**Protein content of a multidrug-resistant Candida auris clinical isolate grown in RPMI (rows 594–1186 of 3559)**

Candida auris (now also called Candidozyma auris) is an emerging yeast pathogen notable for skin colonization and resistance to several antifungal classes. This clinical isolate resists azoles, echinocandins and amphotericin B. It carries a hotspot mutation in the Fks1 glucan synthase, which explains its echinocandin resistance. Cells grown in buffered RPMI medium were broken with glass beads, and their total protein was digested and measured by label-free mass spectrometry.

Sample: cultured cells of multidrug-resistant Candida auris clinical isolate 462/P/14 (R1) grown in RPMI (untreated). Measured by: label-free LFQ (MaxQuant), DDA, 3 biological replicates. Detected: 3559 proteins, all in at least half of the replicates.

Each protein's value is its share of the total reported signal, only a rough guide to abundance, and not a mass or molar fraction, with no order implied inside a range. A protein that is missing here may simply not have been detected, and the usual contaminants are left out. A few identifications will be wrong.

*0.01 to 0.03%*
Gene name,Protein
AIM41,Altered inheritance of mitochondria protein 41
B9J08_000013,"Dihydroxy-acid dehydratase, mitochondrial"
B9J08_000025,Peptidyl-prolyl cis-trans isomerase
B9J08_000027,Uncharacterized protein
B9J08_000031,Uncharacterized protein
B9J08_000087,DNA helicase
B9J08_000092,"Dynein heavy chain, cytoplasmic"
B9J08_000098,Uncharacterized protein
B9J08_000099,Ca3427-like PBP 2 domain-containing protein
B9J08_000108,Uncharacterized protein
B9J08_000112,Pex19 protein
B9J08_000120,Bms1-type G domain-containing protein
B9J08_000144,D-isomer specific 2-hydroxyacid dehydrogenase NAD-binding domain-containing protein
B9J08_000150,"Succinate dehydrogenase, cytochrome b556 subunit"
B9J08_000181,Cell morphogenesis protein PAG1
B9J08_000186,D-ribose-5-phosphate ketol-isomerase
B9J08_000187,Small GTP-binding protein
B9J08_000205,DUF1749-domain-containing protein
B9J08_000217,"54S ribosomal protein L2, mitochondrial"
B9J08_000226,RRM domain-containing protein
B9J08_000229,3-isopropylmalate dehydrogenase
B9J08_000230,Cysteine desulfurase
B9J08_000242,Rhodanese domain-containing protein
B9J08_000256,Uncharacterized protein
B9J08_000261,Squalene monooxygenase
B9J08_000264,CCT-alpha
B9J08_000291,non-specific serine/threonine protein kinase
B9J08_000331,PCI domain-containing protein
B9J08_000334,Protein GVP36
B9J08_000337,Translocation protein SEC66
B9J08_000350,GFO_IDH_MocA domain-containing protein
B9J08_000367,Methylsterol monooxygenase
B9J08_000370,D-arabinitol 2-dehydrogenase [ribulose-forming]
B9J08_000376,Outer spore wall assembly protein SHE10
B9J08_000379,Anthranilate synthase
B9J08_000381,Uncharacterized protein
B9J08_000391,DUF1279 domain-containing protein
B9J08_000393,Alpha N-terminal protein methyltransferase 1
B9J08_000404,Anaphase-promoting complex subunit 4 WD40 domain-containing protein
B9J08_000411,Hydantoin racemase
B9J08_000442,Upf1 domain-containing protein
B9J08_000448,Uncharacterized protein
B9J08_000476,Clp R domain-containing protein
B9J08_000478,YCII-related domain-containing protein
B9J08_000484,Glycine cleavage system H protein
B9J08_000496,5-formyltetrahydrofolate cyclo-ligase
B9J08_000530,Mitochondrial carrier protein
B9J08_000533,Uncharacterized protein
B9J08_000542,protein-tyrosine-phosphatase
B9J08_000553,Small ribosomal subunit protein uS11m
B9J08_000559,S-formylglutathione hydrolase
B9J08_000565,Ribosomal protein L17
B9J08_000586,Uncharacterized protein
B9J08_000593,SH3 domain-containing protein
B9J08_000598,Ubiquitin carboxyl-terminal hydrolase
B9J08_000613,Glutamine amidotransferase type-2 domain-containing protein
B9J08_000625,Succinate dehydrogenase [ubiquinone] cytochrome b small subunit
B9J08_000638,Small ribosomal subunit protein mS35 mitochondrial conserved domain-containing protein
B9J08_000643,Vesicular-fusion protein SEC18
B9J08_000646,Bis(5-adenosyl)-triphosphatase
B9J08_000649,"Protein FYV4, mitochondrial"
B9J08_000654,Survival factor 1
B9J08_000656,Epimerase domain-containing protein
B9J08_000657,ABC transporter domain-containing protein
B9J08_000666,TPR_REGION domain-containing protein
B9J08_000674,Metallophos domain-containing protein
B9J08_000686,Citrulline--aspartate ligase
B9J08_000687,ER transporter 6TM N-terminal domain-containing protein
B9J08_000693,Uncharacterized protein
B9J08_000696,"Hexaprenyl pyrophosphate synthase, mitochondrial"
B9J08_000698,Large ribosomal subunit protein uL6 alpha-beta domain-containing protein
B9J08_000705,Translation initiation factor RLI1
B9J08_000713,Ribosomal protein S16
B9J08_000728,Uncharacterized protein
B9J08_000735,Protein kinase domain-containing protein
B9J08_000743,YbgI/family dinuclear metal center protein
B9J08_000757,"GrpE protein homolog, mitochondrial"
B9J08_000776,AB hydrolase-1 domain-containing protein
B9J08_000778,Translocation protein SEC62
B9J08_000781,Uncharacterized protein
B9J08_000788,Histidine--tRNA ligase
B9J08_000798,Mid2 domain-containing protein
B9J08_000803,Actin-related protein 2/3 complex subunit
B9J08_000837,Calcium-transporting ATPase
B9J08_000843,Maintenance of telomere capping protein 1
B9J08_000855,Histone H1
B9J08_000863,4-aminobutyrate aminotransferase
B9J08_000871,"Cysteine proteinase 1, mitochondrial"
B9J08_000877,Oxysterol-binding protein
B9J08_000882,NADH dehydrogenase [ubiquinone] 1 alpha subcomplex subunit 1
B9J08_000897,ANK_REP_REGION domain-containing protein
B9J08_000920,3Beta_HSD domain-containing protein
B9J08_000965,Eukaryotic translation initiation factor 2A
B9J08_000969,"Potassium/sodium efflux P-type ATPase, fungal-type"
B9J08_000975,Phenylalanine--tRNA ligase
B9J08_000994,Uncharacterized protein
B9J08_000997,Nucleotide-diphospho-sugar transferase
B9J08_001010,Complex I-B15
B9J08_001014,Mitochondrial import inner membrane translocase subunit TIM23
B9J08_001025,Glycogen [starch] synthase
B9J08_001067,Enoyl reductase (ER) domain-containing protein
B9J08_001073,Aminomethyltransferase
B9J08_001086,Thioredoxin
B9J08_001087,PUM-HD domain-containing protein
B9J08_001099,Protein transporter SEC13
B9J08_001103,Glutathione S-transferase omega-like 2
B9J08_001109,Mcl1_mid domain-containing protein
B9J08_001136,CCT-epsilon
B9J08_001137,Actin-related protein 3
B9J08_001142,Uncharacterized protein
B9J08_001143,Ferrochelatase
B9J08_001147,Uncharacterized protein
B9J08_001148,Uncharacterized protein
B9J08_001153,Uncharacterized protein
B9J08_001179,WW domain-containing protein
B9J08_001183,Cation efflux protein transmembrane domain-containing protein
B9J08_001185,Zinc/iron permease
B9J08_001186,Uncharacterized protein
B9J08_001202,Uncharacterized protein
B9J08_001222,VWFA domain-containing protein
B9J08_001231,Uncharacterized protein
B9J08_001266,Diphosphomevalonate decarboxylase
B9J08_001271,CCT-theta
B9J08_001274,Uncharacterized protein
B9J08_001286,AAA domain-containing protein
B9J08_001292,superoxide dismutase
B9J08_001298,Ribose-phosphate diphosphokinase
B9J08_001302,E3 ubiquitin protein ligase
B9J08_001303,Uncharacterized protein
B9J08_001324,Mannosyl-oligosaccharide glucosidase
B9J08_001340,Reduced viability upon starvation protein 161
B9J08_001358,H/ACA ribonucleoprotein complex subunit CBF5
B9J08_001368,Dihydroxyacetone kinase
B9J08_001381,Superoxide dismutase
B9J08_001383,Alpha-mannosidase
B9J08_001387,ADP-ribosylation factor-like protein 1
B9J08_001428,Mitochondrial dicarboxylate transporter
B9J08_001433,Complex I-B22
B9J08_001434,Ribosome assembly factor mrt4
B9J08_001446,Omp85 domain-containing protein
B9J08_001454,Oxysterol-binding protein
B9J08_001460,Ribosomal protein bL31m N-terminal domain-containing protein
B9J08_001510,CAAX prenyl protease
B9J08_001572,EH domain-containing and endocytosis protein 1
B9J08_001573,H/ACA ribonucleoprotein complex subunit
B9J08_001582,Serine aminopeptidase S33 domain-containing protein
B9J08_001589,Metal-dependent protein hydrolase
B9J08_001592,GDP-mannose transporter
B9J08_001593,Importin N-terminal domain-containing protein
B9J08_001602,Quinolinate phosphoribosyltransferase [decarboxylating]
B9J08_001604,Knr4/Smi1-like domain-containing protein
B9J08_001607,RNase III domain-containing protein
B9J08_001616,E3 ubiquitin ligase complex SCF subunit
B9J08_001622,NAD-dependent epimerase/dehydratase domain-containing protein
B9J08_001633,Gfo/Idh/MocA-like oxidoreductase N-terminal domain-containing protein
B9J08_001644,Replication protein A subunit
B9J08_001646,Uncharacterized protein
B9J08_001677,V-type proton ATPase subunit a
B9J08_001685,NADH:ubiquinone oxidoreductase intermediate-associated protein 30 domain-containing protein
B9J08_001688,Uncharacterized protein
B9J08_001695,Trehalose-6-phosphate synthase
B9J08_001703,Bud site selection protein 5
B9J08_001708,Ribosomal protein
B9J08_001713,Aminotran_1_2 domain-containing protein
B9J08_001721,CoA-binding domain-containing protein
B9J08_001735,Tetratricopeptide SHNi-TPR domain-containing protein
B9J08_001740,Acyl-coenzyme A oxidase
B9J08_001744,Manganese/iron superoxide dismutase C-terminal domain-containing protein
B9J08_001745,ATP-dependent RNA helicase DBP5
B9J08_001762,Signal recognition particle SEC65 subunit
B9J08_001772,Ribose-phosphate diphosphokinase
B9J08_001798,"3(2),5-bisphosphate nucleotidase"
B9J08_001801,UspA domain-containing protein
B9J08_001822,Ribosomal protein S12
B9J08_001839,Protein transport protein SEC22
B9J08_001842,26S protease subunit RPT4
B9J08_001843,Cell division control protein 31
B9J08_001849,J domain-containing protein
B9J08_001859,Hsp70 nucleotide exchange factor FES1
B9J08_001877,Eukaryotic translation initiation factor 3 subunit H
B9J08_001880,Ribosomal_S10 domain-containing protein
B9J08_001891,NAD(P)-bd_dom domain-containing protein
B9J08_001900,BRO1 domain-containing protein
B9J08_001901,Glycosidase
B9J08_001903,Serine/threonine-protein phosphatase
B9J08_001905,AAA domain-containing protein
B9J08_001913,Uncharacterized protein
B9J08_001915,Nucleolar GTP-binding protein 1
B9J08_001925,"GDP-Man:Man(3)GlcNAc(2)-PP-Dol alpha-1,2-mannosyltransferase"
B9J08_001935,"Alpha-1,2-mannosyltransferase"
B9J08_001937,CN hydrolase domain-containing protein
B9J08_001968,Aldehyde dehydrogenase
B9J08_001975,Formylglycinamide ribonucleotide amidotransferase
B9J08_001991,Nicotinate phosphoribosyltransferase
B9J08_002001,Glutathione S-transferase
B9J08_002004,Uncharacterized protein
B9J08_002005,sphinganine-1-phosphate aldolase
B9J08_002013,"Altered inheritance of mitochondria protein 9, mitochondrial"
B9J08_002018,Thioredoxin
B9J08_002020,Deoxyuridine 5-triphosphate nucleotidohydrolase
B9J08_002026,Grx4 family monothiol glutaredoxin
B9J08_002034,Palmitoyltransferase
B9J08_002035,Uncharacterized protein
B9J08_002041,Midasin
B9J08_002060,Carbon catabolite-derepressing protein kinase
B9J08_002071,Altered inheritance of mitochondria protein 19
B9J08_002074,Mannosyltransferase
B9J08_002077,N-acetyltransferase domain-containing protein
B9J08_002098,Uncharacterized protein
B9J08_002104,AMPK1_CBM domain-containing protein
B9J08_002115,Prolyl-tRNA synthetase
B9J08_002126,guanosine-diphosphatase
B9J08_002132,Uncharacterized protein
B9J08_002138,RWD domain-containing protein
B9J08_002146,Multi drug resistance-associated protein
B9J08_002158,YCII-related domain-containing protein
B9J08_002163,Uncharacterized protein
B9J08_002174,TPR_REGION domain-containing protein
B9J08_002182,Vacuolar protein sorting-associated protein 74
B9J08_002188,"Mannan endo-1,6-alpha-mannosidase"
B9J08_002195,Histone domain-containing protein
B9J08_002199,Uncharacterized protein
B9J08_002212,T-complex protein 1 subunit delta
B9J08_002214,SGL domain-containing protein
B9J08_002221,Histone H2A.Z-specific chaperone CHZ1
B9J08_002222,Sm domain-containing protein
B9J08_002224,FACT complex subunit
B9J08_002230,BHLH domain-containing protein
B9J08_002232,"Iron-sulfur clusters transporter ATM1, mitochondrial"
B9J08_002245,PKS_ER domain-containing protein
B9J08_002250,Major facilitator superfamily (MFS) profile domain-containing protein
B9J08_002258,Uncharacterized protein
B9J08_002263,GH16 domain-containing protein
B9J08_002265,WW domain-containing protein
B9J08_002280,Uncharacterized protein
B9J08_002289,ATP-dependent RNA helicase DHH1
B9J08_002290,Amidophosphoribosyltransferase
B9J08_002303,Acetylglutamate kinase
B9J08_002311,"Mitochondrial zinc maintenance protein 1, mitochondrial"
B9J08_002321,Peptidase_M24 domain-containing protein
B9J08_002342,Pyr_redox_2 domain-containing protein
B9J08_002349,C-22 sterol desaturase ERG5
B9J08_002351,APS kinase
B9J08_002371,AP complex subunit beta
B9J08_002399,Eukaryotic peptide chain release factor GTP-binding subunit
B9J08_002404,Probable electron transfer flavoprotein subunit beta
B9J08_002414,Uncharacterized protein
B9J08_002421,SEC7 domain-containing protein
B9J08_002426,SAP domain-containing protein
B9J08_002428,Aminopeptidase
B9J08_002430,Uncharacterized protein
B9J08_002436,Uncharacterized protein
B9J08_002450,"NADH dehydrogenase [ubiquinone] iron-sulfur protein 8, mitochondrial"
B9J08_002461,Phosphatidylglycerol/phosphatidylinositol transfer protein
B9J08_002469,Carbamoyl-phosphate synthase arginine-specific large chain
B9J08_002470,TPR_REGION domain-containing protein
B9J08_002473,Ribosomal protein S15
B9J08_002479,PKS_ER domain-containing protein
B9J08_002481,Uncharacterized protein
B9J08_002484,Eukaryotic peptide chain release factor subunit 1
B9J08_002495,Guanylate kinase
B9J08_002502,Ubiquitin-conjugating enzyme variant MMS2
B9J08_002512,Phosphoacetylglucosamine mutase
B9J08_002547,Mitochondrial inner membrane i-AAA protease supercomplex subunit MGR3
B9J08_002550,Proteasome subunit beta
B9J08_002551,Uncharacterized protein
B9J08_002553,DUF410-domain-containing protein
B9J08_002570,Peptidase S59 domain-containing protein
B9J08_002604,Protein BFR2
B9J08_002609,Sm domain-containing protein
B9J08_002627,D-xylulose reductase
B9J08_002633,DUF1748-domain-containing protein
B9J08_002661,5-3 exoribonuclease
B9J08_002677,Formyltetrahydrofolate synthetase
B9J08_002678,NAD(P)-binding domain-containing protein
B9J08_002680,Uncharacterized protein
B9J08_002691,Nitric oxide dioxygenase
B9J08_002694,Thiaminase-2/PQQC domain-containing protein
B9J08_002739,Uncharacterized protein
B9J08_002755,Vps72/YL1 C-terminal domain-containing protein
B9J08_002761,Chitinase
B9J08_002762,Inositol-3-phosphate synthase
B9J08_002765,Uncharacterized protein
B9J08_002766,Uncharacterized protein
B9J08_002767,Proteasome endopeptidase complex
B9J08_002797,DM2 domain-containing protein
B9J08_002802,Ribosomal protein L9 domain-containing protein
B9J08_002804,DUF1682-domain-containing protein
B9J08_002818,cAMP-dependent protein kinase regulatory subunit
B9J08_002825,Uncharacterized protein
B9J08_002842,Eisosome protein 1
B9J08_002844,Uncharacterized protein
B9J08_002851,PROTEASOME_ALPHA_1 domain-containing protein
B9J08_002852,Delta(24(24(1)))-sterol reductase
B9J08_002863,Glutamate decarboxylase
B9J08_002885,Dihydroorotase
B9J08_002887,Uncharacterized protein
B9J08_002900,"Protein RMD9, mitochondrial"
B9J08_002904,Enoyl-CoA hydratase/isomerase family protein
B9J08_002910,"Succinate dehydrogenase assembly factor 2, mitochondrial"
B9J08_002933,Uncharacterized protein
B9J08_002947,Uncharacterized protein
B9J08_002969,Small GTP-binding protein
B9J08_002971,S5A_REDUCTASE domain-containing protein
B9J08_002986,"1,4-alpha-glucan-branching enzyme"
B9J08_002987,Anaphase-promoting complex subunit 4 WD40 domain-containing protein
B9J08_002989,MICOS complex subunit MIC60
B9J08_002994,SAICAR synthetase
B9J08_002997,L-ascorbate oxidase
B9J08_003009,E2 ubiquitin-conjugating enzyme
B9J08_003010,NTF2 domain-containing protein
B9J08_003020,Major facilitator superfamily (MFS) profile domain-containing protein
B9J08_003058,Uncharacterized protein
B9J08_003076,Importin N-terminal domain-containing protein
B9J08_003078,Hypoxanthine-guanine phosphoribosyltransferase
B9J08_003084,O-phosphoserine phosphohydrolase
B9J08_003105,Threonine dehydratase
B9J08_003119,Phosphatidate cytidylyltransferase
B9J08_003142,RanBD1 domain-containing protein
B9J08_003152,Uncharacterized protein
B9J08_003154,Uncharacterized protein
B9J08_003166,AB hydrolase-1 domain-containing protein
B9J08_003168,Ubiquitin carboxyl-terminal hydrolase
B9J08_003169,MICOS complex subunit MIC19
B9J08_003224,3-hydroxy-3-methylglutaryl coenzyme A reductase
B9J08_003228,"alpha-1,2-Mannosidase"
B9J08_003263,Synaptobrevin homolog YKT6
B9J08_003271,Alpha-aminoadipate reductase
B9J08_003278,MADS-box domain-containing protein
B9J08_003296,Glycylpeptide N-tetradecanoyltransferase
B9J08_003299,Actin cytoskeleton-regulatory complex protein END3
B9J08_003330,Phenylalanyl-tRNA synthetase
B9J08_003331,Ribosomal protein L16
B9J08_003341,ZIP zinc/iron transport
B9J08_003350,Uncharacterized protein
B9J08_003357,Pru domain-containing protein
B9J08_003359,Cell division control protein 3
B9J08_003376,Negative regulator of the PHO system
B9J08_003396,Protein transport protein SEC31
B9J08_003397,"Alpha,alpha-trehalase"
B9J08_003416,"NADH-ubiquinone oxidoreductase 49 kDa subunit, mitochondrial"
B9J08_003426,HDAC_interact domain-containing protein
B9J08_003428,SWIB domain-containing protein
B9J08_003433,RRM domain-containing protein
B9J08_003443,Autophagy-related protein 33
B9J08_003445,Dolichyl-diphosphooligosaccharide--protein glycosyltransferase subunit OST2
B9J08_003446,Ras-like protein 1
B9J08_003453,calcium/calmodulin-dependent protein kinase
B9J08_003463,Histidine biosynthesis trifunctional protein
B9J08_003464,Beta-lactamase-related domain-containing protein
B9J08_003466,Malate dehydrogenase
B9J08_003490,Signal peptidase complex catalytic subunit SEC11
B9J08_003504,protein-serine/threonine phosphatase
B9J08_003506,Uncharacterized protein
B9J08_003510,Pyrroline-5-carboxylate reductase
B9J08_003514,Protein MET17
B9J08_003531,Histidinol-phosphate transaminase
B9J08_003533,Translocation protein SEC72
B9J08_003537,V-type proton ATPase subunit
B9J08_003539,PCI domain-containing protein
B9J08_003557,BAG domain-containing protein
B9J08_003569,Acetyltransferase
B9J08_003575,Uncharacterized protein
B9J08_003578,Uncharacterized protein
B9J08_003583,Rab-GAP TBC domain-containing protein
B9J08_003589,Protein STU1
B9J08_003596,Uncharacterized protein
B9J08_003597,Uncharacterized protein
B9J08_003598,Uncharacterized protein
B9J08_003605,Ribosomal protein L11
B9J08_003612,Acyl-CoA desaturase
B9J08_003618,Acid phosphatase
B9J08_003620,WD_REPEATS_REGION domain-containing protein
B9J08_003625,Acyl carrier protein
B9J08_003628,Acyl-coenzyme A oxidase
B9J08_003635,Uncharacterized protein
B9J08_003642,Endoplasmic reticulum transmembrane protein
B9J08_003645,FACT complex subunit POB3
B9J08_003649,ENTH domain-containing protein
B9J08_003656,Uncharacterized protein
B9J08_003664,DNA polymerase V
B9J08_003668,Uncharacterized protein
B9J08_003692,Dolichyl-phosphate-mannose--protein mannosyltransferase
B9J08_003697,MICOS complex subunit
B9J08_003707,Peptidase_M3 domain-containing protein
B9J08_003743,Autophagy-related protein 27
B9J08_003749,RNase III domain-containing protein
B9J08_003757,Uncharacterized protein
B9J08_003762,SET domain-containing protein
B9J08_003773,Uncharacterized protein
B9J08_003774,RuvB-like helicase
B9J08_003783,Anthranilate phosphoribosyltransferase
B9J08_003786,COX assembly mitochondrial protein
B9J08_003809,6-phosphogluconolactonase
B9J08_003840,Chorismate mutase
B9J08_003849,PCI domain-containing protein
B9J08_003852,"Mannan endo-1,6-alpha-mannosidase"
B9J08_003860,Adenine phosphoribosyltransferase
B9J08_003872,Bystin
B9J08_003884,Phospholipid/glycerol acyltransferase domain-containing protein
B9J08_003886,Band 7 domain-containing protein
B9J08_003916,"3,4-dihydroxy-2-butanone 4-phosphate synthase"
B9J08_003927,Ribosome biogenesis protein BRX1
B9J08_003930,Large ribosomal subunit protein mL50
B9J08_003951,Phosphoribosylaminoimidazole carboxylase
B9J08_003954,Uncharacterized protein
B9J08_003959,1-acyl-sn-glycerol-3-phosphate acyltransferase
B9J08_003960,Uncharacterized protein
B9J08_003962,Uncharacterized protein
B9J08_003975,Ribosomal_S7 domain-containing protein
B9J08_003979,Aminotran_1_2 domain-containing protein
B9J08_003987,Programmed cell death protein 5
B9J08_003993,Sugar phosphate phosphatase
B9J08_004004,Calcineurin-like phosphoesterase domain-containing protein
B9J08_004035,"RNA polymerase I, subunit RPA34.5"
B9J08_004041,FoP_duplication domain-containing protein
B9J08_004048,Phosphatidylinositol transfer protein SFH5
B9J08_004076,Uracil phosphoribosyltransferase
B9J08_004085,"54S ribosomal protein L20, mitochondrial"
B9J08_004115,PPIase cyclophilin-type domain-containing protein
B9J08_004116,Protein kinase domain-containing protein
B9J08_004124,Glutamate 5-kinase
B9J08_004126,SGNH_hydro domain-containing protein
B9J08_004129,ABC transporter ATP-binding protein ARB1
B9J08_004131,Pribosyltran domain-containing protein
B9J08_004139,MMS1_N domain-containing protein
B9J08_004144,Signal peptidase subunit 3
B9J08_004145,Cysteinyl-tRNA synthetase
B9J08_004155,D-aminoacyl-tRNA deacylase
B9J08_004157,Uncharacterized protein
B9J08_004159,Uncharacterized protein
B9J08_004163,Mitochondrial glyco protein
B9J08_004170,ATP-dependent RNA helicase DBP2
B9J08_004185,"37S ribosomal protein S25, mitochondrial"
B9J08_004215,Methylenetetrahydrofolate dehydrogenase [NAD(+)]
B9J08_004222,DNA-directed RNA polymerase subunit
B9J08_004223,Uncharacterized protein
B9J08_004229,Uncharacterized protein
B9J08_004230,Eukaryotic translation initiation factor 5B
B9J08_004231,Ribosome-interacting GTPase 1
B9J08_004241,F-actin-capping protein subunit alpha
B9J08_004267,Protein phosphatase
B9J08_004269,Large ribosomal subunit protein mL38
B9J08_004278,UNC45-central domain-containing protein
B9J08_004286,Actin cytoskeleton-regulatory complex protein PAN1
B9J08_004297,Methionyl-tRNA synthetase
B9J08_004309,ATP-dependent 6-phosphofructokinase
B9J08_004337,Uncharacterized protein
B9J08_004347,Gpi16 subunit
B9J08_004359,Pyrimidine 5-nucleotidase
B9J08_004372,Porphobilinogen synthase
B9J08_004373,Solute carrier family 66 member 3
B9J08_004380,Glycerol kinase
B9J08_004381,UDP-N-acetylglucosamine diphosphorylase
B9J08_004383,PH domain-containing protein
B9J08_004384,Pre-mRNA polyadenylation factor FIP1
B9J08_004394,ER membrane protein complex subunit 2
B9J08_004412,Mitochondrial import inner membrane translocase subunit TIM14
B9J08_004417,4-nitrophenylphosphatase
B9J08_004448,Major facilitator superfamily (MFS) profile domain-containing protein
B9J08_004452,Uncharacterized protein
B9J08_004461,Prohibitin
B9J08_004468,ferric-chelate reductase (NADPH)
B9J08_004496,NADP-dependent oxidoreductase domain-containing protein
B9J08_004497,NADH-cytochrome b5 reductase
B9J08_004501,"D-arabinono-1,4-lactone oxidase"
B9J08_004509,Probable endonuclease LCL3
B9J08_004512,Thioredoxin domain-containing protein
B9J08_004518,Thioredoxin domain-containing protein
B9J08_004529,Importin subunit alpha
B9J08_004581,Small GTP-binding protein
B9J08_004587,FPP:FPP farnesyltransferase
B9J08_004591,Mitochondrial DNA replication protein YHM2
B9J08_004595,"37S ribosomal protein, mitochondrial"
B9J08_004601,Ribonucleoside-diphosphate reductase
B9J08_004604,Coatomer subunit epsilon
B9J08_004605,Septin CDC11
B9J08_004607,SH3 domain-containing protein
B9J08_004608,Vacuolar protein 8
B9J08_004609,Vacuolar-sorting protein SNF7
B9J08_004633,Mitochondrial aspartate-glutamate transporter AGC1
B9J08_004635,Cytochrome c oxidase assembly protein COX19
B9J08_004636,5-3 exoribonuclease 1
B9J08_004642,CAP1-binding-protein
B9J08_004657,PCI domain-containing protein
B9J08_004659,Succinate-semialdehyde dehydrogenase
B9J08_004668,Uncharacterized protein
B9J08_004678,Trafficking protein particle complex subunit 6B
B9J08_004701,Chaperone DnaJ
B9J08_004705,26S proteasome regulatory subunit RPN8
B9J08_004707,XPGN domain-containing protein
B9J08_004722,Carboxymuconolactone decarboxylase-like domain-containing protein
B9J08_004730,Lysyl-tRNA synthetase
B9J08_004749,TPR_REGION domain-containing protein
B9J08_004764,Glutamate-5-semialdehyde dehydrogenase
B9J08_004768,ARM repeat-containing protein
B9J08_004773,Fibronectin type-III domain-containing protein
B9J08_004788,DUF2433 domain-containing protein
B9J08_004817,Ubiquitin-like domain-containing protein
B9J08_004825,Uncharacterized protein
B9J08_004832,Thiamine-binding protein domain-containing protein
B9J08_004833,glycogenin glucosyltransferase
B9J08_004839,Protoplast secreted protein 2
B9J08_004843,JAB_MPN domain-containing protein
B9J08_004846,Coatomer subunit zeta
B9J08_004849,Mitochondrial escape protein 2
B9J08_004860,Uncharacterized protein
B9J08_004872,LYC1 C-terminal domain-containing protein
B9J08_004886,FAD-binding FR-type domain-containing protein
B9J08_004909,Aminotran_1_2 domain-containing protein
B9J08_004921,Translation initiation factor IF2/IF5 domain-containing protein
B9J08_004927,Translocase of outer membrane 40 kDa subunit
B9J08_004928,ATP-dependent 6-phosphofructokinase
B9J08_004931,AMP-dependent synthetase/ligase domain-containing protein
B9J08_004936,Coronin
B9J08_004943,C-8 sterol isomerase
B9J08_004947,Protein ROT1
B9J08_004949,Ornithine decarboxylase
B9J08_004957,Ca2+-dependent lipid-binding protein
B9J08_004977,non-specific serine/threonine protein kinase
B9J08_004991,Uncharacterized protein
B9J08_004992,CCT-beta
B9J08_005005,Ribosomal protein L15
B9J08_005012,Uncharacterized protein
B9J08_005015,Ribosome production factor 2 homolog
B9J08_005023,Mitochondrial import inner membrane translocase subunit TIM44
B9J08_005024,Arf-GAP domain-containing protein
B9J08_005027,enoyl-[acyl-carrier-protein] reductase
B9J08_005030,GTP-binding protein RHO3
B9J08_005033,26S proteasome regulatory subunit 6B homolog
B9J08_005045,Uncharacterized protein
B9J08_005053,Structural maintenance of chromosomes protein
B9J08_005087,Uncharacterized protein
B9J08_005100,Mitochondrial 18 kDa protein
B9J08_005106,Nucleolar complex protein 2
B9J08_005109,Uncharacterized protein
B9J08_005121,HMG box domain-containing protein
B9J08_005125,Rhodanese domain-containing protein
B9J08_005129,Proteasome subunit alpha type-5
B9J08_005149,Uncharacterized protein
B9J08_005153,60S ribosomal protein L8
B9J08_005176,Uncharacterized protein
B9J08_005184,Peptide hydrolase
B9J08_005186,26S protease regulatory subunit 8
B9J08_005206,HotDog ACOT-type domain-containing protein
B9J08_005213,Myosin-1
B9J08_005217,mRNA decay factor PAT1 domain-containing protein
B9J08_005221,V-type proton ATPase subunit a
B9J08_005246,PCI domain-containing protein
B9J08_005247,ATP phosphoribosyltransferase
B9J08_005265,CFEM domain-containing protein
B9J08_005267,Uncharacterized protein
B9J08_005269,Uncharacterized protein
B9J08_005279,Uncharacterized protein
B9J08_005295,CDP-diacylglycerol--serine O-phosphatidyltransferase
B9J08_005297,Mitochondrial import inner membrane translocase subunit TIM50
B9J08_005329,Enoyl reductase (ER) domain-containing protein
B9J08_005339,Uncharacterized protein
B9J08_005353,Pro-apoptotic serine protease NMA111
B9J08_005362,S4 RNA-binding domain-containing protein
B9J08_005367,Adenylyl cyclase-associated protein
B9J08_005368,Chaperone DnaJ
B9J08_005371,Activator of Hsp90 ATPase AHSA1-like N-terminal domain-containing protein
B9J08_005396,Non-specific serine/threonine protein kinase
B9J08_005423,DUF3453 domain-containing protein
B9J08_005435,DUF1748-domain-containing protein
B9J08_005445,26S proteasome regulatory subunit RPN11
B9J08_005453,serine C-palmitoyltransferase
B9J08_005481,SAM_MT_RSMB_NOP domain-containing protein
B9J08_005484,Oligosaccharide translocation protein RFT1
B9J08_005486,U6 snRNA-associated Sm-like protein LSm2
B9J08_005489,PRK domain-containing protein
B9J08_005581,4-alpha-glucanotransferase
COQ5,"2-methoxy-6-polyprenyl-1,4-benzoquinol methylase, mitochondrial"
COQ6,"Ubiquinone biosynthesis monooxygenase COQ6, mitochondrial"
ERG11,14-alpha-demethylase
GET2,Golgi to ER traffic protein 2
GET3,
HCR1,Eukaryotic translation initiation factor 3 subunit J
LIA1,Deoxyhypusine hydroxylase
LSM4,U6 snRNA-associated Sm-like protein LSm4
MAP2,Methionine aminopeptidase 2
MEF1,"Elongation factor G, mitochondrial"
MEF2,"Ribosome-releasing factor 2, mitochondrial"
MRI1,Methylthioribose-1-phosphate isomerase
NAT10,RNA cytidine acetyltransferase
PET112,"Glutamyl-tRNA(Gln) amidotransferase subunit B, mitochondrial"
PRT1,Eukaryotic translation initiation factor 3 subunit B
RBK1,Ribokinase
TIF32,Eukaryotic translation initiation factor 3 subunit A
TIF34,Eukaryotic translation initiation factor 3 subunit I
TIF6,Eukaryotic translation initiation factor 6
URA6,Uridylate kinase